== A0A287MXK7, Tubulin beta chain, Hordeum vulgare ==

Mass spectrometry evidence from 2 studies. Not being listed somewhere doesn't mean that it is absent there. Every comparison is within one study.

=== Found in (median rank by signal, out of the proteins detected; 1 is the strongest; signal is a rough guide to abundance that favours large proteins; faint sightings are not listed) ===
• root tip: no. 310 of 3900 (1 study)
• root: no. 870 of 1900 (1 study)

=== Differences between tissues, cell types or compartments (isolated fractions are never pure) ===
• Hordeum vulgare; shoot vs root, untreated: 5.4× lower (n=3)